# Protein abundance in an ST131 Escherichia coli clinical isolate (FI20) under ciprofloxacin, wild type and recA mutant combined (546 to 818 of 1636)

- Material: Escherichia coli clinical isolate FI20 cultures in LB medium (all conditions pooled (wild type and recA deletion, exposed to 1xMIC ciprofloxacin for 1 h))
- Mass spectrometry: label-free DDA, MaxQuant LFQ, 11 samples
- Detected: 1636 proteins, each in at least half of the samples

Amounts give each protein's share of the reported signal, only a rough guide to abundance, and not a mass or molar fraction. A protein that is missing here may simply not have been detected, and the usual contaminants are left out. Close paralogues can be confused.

| Gene name | Amount (ppm) | Detected in |
| --- | --- | --- |
| FAZ83_15875 | 250 | 11/11 |
| dhaK | 250 | 11/11 |
| cybC | 250 | 11/11 |
| rsmG | 240 | 11/11 |
| FAZ83_01620 | 240 | 11/11 |
| FAZ83_09270 | 240 | 11/11 |
| nifJ | 240 | 11/11 |
| rsuA | 240 | 11/11 |
| FAZ83_07400 | 240 | 11/11 |
| panB | 240 | 11/11 |
| ltaE | 240 | 11/11 |
| FAZ83_09345 | 240 | 11/11 |
| yejK | 240 | 11/11 |
| FAZ83_09940 | 240 | 11/11 |
| polA | 240 | 11/11 |
| apbC | 240 | 11/11 |
| rluD | 240 | 11/11 |
| hisJ | 240 | 11/11 |
| dnaJ | 240 | 11/11 |
| FAZ83_21505 | 240 | 11/11 |
| aroG | 240 | 11/11 |
| pflA | 240 | 11/11 |
| sspB | 230 | 11/11 |
| FAZ83_03615 | 230 | 11/11 |
| FAZ83_16735 | 230 | 11/11 |
| FAZ83_17465 | 230 | 11/11 |
| ispG | 230 | 11/11 |
| uxuA | 230 | 11/11 |
| ECFI20_00396 | 230 | 11/11 |
| galM | 230 | 11/11 |
| rlmB | 230 | 11/11 |
| FAZ83_14195 | 230 | 11/11 |
| dnaN | 230 | 11/11 |
| queA | 230 | 11/11 |
| asnA | 230 | 11/11 |
| FAZ83_03040 | 230 | 11/11 |
| glnB | 230 | 11/11 |
| FAZ83_09655 | 220 | 11/11 |
| proB | 220 | 11/11 |
| FAZ83_23520 | 220 | 11/11 |
| FAZ83_03255 | 220 | 11/11 |
| gorA | 220 | 11/11 |
| FAZ83_17125 | 220 | 11/11 |
| pdxY | 220 | 11/11 |
| secY | 220 | 11/11 |
| hemE | 220 | 11/11 |
| FAZ83_00840 | 220 | 11/11 |
| FAZ83_04035 | 220 | 11/11 |
| proA | 220 | 11/11 |
| rodZ | 220 | 11/11 |
| gcvH | 220 | 11/11 |
| murD | 220 | 11/11 |
| FAZ83_22680 | 220 | 11/11 |
| pmbA | 220 | 11/11 |
| FAZ83_11410 | 220 | 11/11 |
| FAZ83_02390 | 220 | 11/11 |
| exbD | 210 | 11/11 |
| FAZ83_15160 | 210 | 11/11 |
| ibpA | 210 | 11/11 |
| FAZ83_01460 | 210 | 9/11 |
| fldA | 210 | 11/11 |
| aroA | 210 | 11/11 |
| uspE | 210 | 11/11 |
| FAZ83_00600 | 210 | 11/11 |
| FAZ83_20305 | 210 | 11/11 |
| FAZ83_11560 | 210 | 11/11 |
| lysC | 210 | 11/11 |
| pepP | 210 | 11/11 |
| entB | 210 | 11/11 |
| lptD | 210 | 11/11 |
| FAZ83_22310 | 210 | 11/11 |
| FAZ83_01960 | 210 | 11/11 |
| FAZ83_06960 | 210 | 11/11 |
| rapA | 210 | 11/11 |
| purB | 210 | 11/11 |
| rdgC | 210 | 11/11 |
| FAZ83_15120 | 210 | 11/11 |
| FAZ83_05910 | 200 | 11/11 |
| FAZ83_13370 | 200 | 11/11 |
| ybcJ | 200 | 9/11 |
| yeaK | 200 | 11/11 |
| queE | 200 | 11/11 |
| queC | 200 | 11/11 |
| FAZ83_16680 | 200 | 11/11 |
| nfeF | 200 | 11/11 |
| narL | 200 | 11/11 |
| rimP | 200 | 11/11 |
| FAZ83_11245 | 200 | 9/11 |
| murE | 200 | 11/11 |
| cysB | 200 | 11/11 |
| hisG | 200 | 11/11 |
| FAZ83_09330 | 200 | 11/11 |
| pepT | 190 | 11/11 |
| pldA | 190 | 11/11 |
| lptA | 190 | 11/11 |
| creA | 190 | 11/11 |
| pspE | 190 | 11/11 |
| mutS | 190 | 11/11 |
| mnmA | 190 | 11/11 |
| yggS | 190 | 11/11 |
| rsgA | 190 | 11/11 |
| pdxB | 190 | 11/11 |
| thiI | 190 | 11/11 |
| lolD | 190 | 11/11 |
| uspF | 190 | 11/11 |
| ybiB | 190 | 11/11 |
| thrC | 190 | 11/11 |
| yihI | 190 | 11/11 |
| miaB | 190 | 11/11 |
| iadA | 190 | 11/11 |
| cra | 190 | 11/11 |
| FAZ83_18300 | 190 | 11/11 |
| coaBC | 190 | 11/11 |
| gmhB | 190 | 11/11 |
| cmoA | 190 | 11/11 |
| FAZ83_14730 | 190 | 11/11 |
| tsaD | 190 | 11/11 |
| rsmH | 180 | 11/11 |
| aroB | 180 | 11/11 |
| lldD | 180 | 11/11 |
| psd | 180 | 11/11 |
| FAZ83_00860 | 180 | 11/11 |
| FAZ83_03910 | 180 | 11/11 |
| FAZ83_18985 | 180 | 11/11 |
| dsdA | 180 | 11/11 |
| murF | 180 | 11/11 |
| FAZ83_08960 | 180 | 11/11 |
| FAZ83_21035 | 180 | 11/11 |
| mgsA | 180 | 11/11 |
| FAZ83_15150 | 180 | 11/11 |
| nuoI | 180 | 11/11 |
| galE | 180 | 11/11 |
| damX | 180 | 11/11 |
| dapB | 180 | 11/11 |
| FAZ83_20950 | 180 | 11/11 |
| folC | 180 | 11/11 |
| FAZ83_12045 | 180 | 11/11 |
| FAZ83_11300 | 180 | 11/11 |
| tldD | 180 | 11/11 |
| sseB | 180 | 11/11 |
| FAZ83_00685 | 170 | 11/11 |
| FAZ83_23335 | 170 | 11/11 |
| cysQ | 170 | 11/11 |
| FAZ83_16890 | 170 | 11/11 |
| ppnN | 170 | 11/11 |
| parC | 170 | 11/11 |
| topA | 170 | 11/11 |
| FAZ83_25705 | 170 | 11/11 |
| ftsE | 170 | 11/11 |
| wzzB | 170 | 11/11 |
| dapE | 170 | 11/11 |
| ftsA | 170 | 11/11 |
| trmG | 170 | 11/11 |
| degQ | 170 | 11/11 |
| elaB | 170 | 11/11 |
| nagD | 170 | 11/11 |
| pyrE | 170 | 11/11 |
| mioC | 170 | 11/11 |
| FAZ83_18820 | 170 | 11/11 |
| FAZ83_17985 | 170 | 11/11 |
| hybC | 160 | 11/11 |
| kdsD | 160 | 11/11 |
| chbB | 160 | 11/11 |
| rihC | 160 | 11/11 |
| cptA | 160 | 11/11 |
| era | 160 | 11/11 |
| folX | 160 | 11/11 |
| uvrY | 160 | 11/11 |
| tatB | 160 | 11/11 |
| msbB | 160 | 11/11 |
| bglX | 160 | 11/11 |
| nagZ | 160 | 11/11 |
| FAZ83_06135 | 160 | 11/11 |
| galT | 160 | 11/11 |
| kbp | 160 | 11/11 |
| dmsA | 160 | 11/11 |
| trmB | 160 | 11/11 |
| hisB | 160 | 11/11 |
| zipA | 160 | 11/11 |
| FAZ83_21160 | 160 | 11/11 |
| rfaF | 160 | 11/11 |
| ECFI20_02874 | 160 | 11/11 |
| FAZ83_24120 | 160 | 11/11 |
| mukB | 160 | 11/11 |
| FAZ83_11195 | 160 | 11/11 |
| FAZ83_15285 | 160 | 11/11 |
| FAZ83_04115 | 160 | 11/11 |
| zapD | 160 | 11/11 |
| rlmE | 160 | 11/11 |
| pspA | 160 | 11/11 |
| folP | 160 | 11/11 |
| pyrI | 160 | 11/11 |
| ribA | 150 | 11/11 |
| ttcA | 150 | 11/11 |
| FAZ83_12930 | 150 | 11/11 |
| FAZ83_07960 | 150 | 11/11 |
| yfcD | 150 | 11/11 |
| cbpM | 150 | 10/11 |
| FAZ83_25575 | 150 | 9/11 |
| cdd | 150 | 11/11 |
| FAZ83_03075 | 150 | 11/11 |
| FAZ83_08950 | 150 | 11/11 |
| glpX | 150 | 11/11 |
| ubiJ | 150 | 10/11 |
| FAZ83_19525 | 150 | 11/11 |
| moeA | 150 | 11/11 |
| nfsA | 150 | 11/11 |
| pncB | 150 | 11/11 |
| pyrD | 150 | 11/11 |
| mnmG | 150 | 11/11 |
| gshA | 150 | 11/11 |
| ilvD | 150 | 11/11 |
| nudE | 150 | 11/11 |
| fruK | 150 | 11/11 |
| sixA | 150 | 9/11 |
| dnaA | 150 | 11/11 |
| FAZ83_17915 | 150 | 11/11 |
| bamB | 150 | 11/11 |
| dcp | 150 | 11/11 |
| proC | 150 | 11/11 |
| dnaT | 150 | 11/11 |
| pyrB | 150 | 11/11 |
| qseG | 150 | 11/11 |
| frmR | 150 | 11/11 |
| corC | 150 | 11/11 |
| hha | 150 | 11/11 |
| hflX | 140 | 11/11 |
| artP | 140 | 11/11 |
| yecA | 140 | 11/11 |
| ECFI20_04108 | 140 | 11/11 |
| yaaA | 140 | 11/11 |
| FAZ83_01675 | 140 | 11/11 |
| epmA | 140 | 11/11 |
| gpsA | 140 | 11/11 |
| pdhR | 140 | 11/11 |
| yieF | 140 | 11/11 |
| sseA | 140 | 11/11 |
| cspD | 140 | 11/11 |
| nlpI | 140 | 11/11 |
| robA | 140 | 11/11 |
| wecC | 140 | 11/11 |
| dedD | 140 | 11/11 |
| pstS | 140 | 11/11 |
| coaD | 140 | 11/11 |
| folE | 140 | 11/11 |
| FAZ83_11610 | 140 | 11/11 |
| ispH | 140 | 11/11 |
| FAZ83_09900 | 140 | 11/11 |
| FAZ83_01140 | 140 | 11/11 |
| yghU | 140 | 11/11 |
| allR | 140 | 11/11 |
| ligA | 140 | 11/11 |
| fucU | 140 | 11/11 |
| mlaD | 140 | 9/11 |
| FAZ83_18980 | 140 | 11/11 |
| ychN | 140 | 11/11 |
| ugpQ | 140 | 11/11 |
| FAZ83_21255 | 130 | 11/11 |
| rlmKL | 130 | 11/11 |
| FAZ83_04960 | 130 | 11/11 |
| napB | 130 | 11/11 |
| aphA | 130 | 11/11 |
| mltA | 130 | 11/11 |
| FAZ83_16600 | 130 | 11/11 |
| ybaK | 130 | 11/11 |
| thiL | 130 | 11/11 |
| uvrA | 130 | 11/11 |
| pntB | 130 | 11/11 |
| yidC | 130 | 11/11 |
| FAZ83_14725 | 130 | 11/11 |
| argG | 130 | 11/11 |
| FAZ83_18630 | 130 | 11/11 |
| FAZ83_14250 | 130 | 11/11 |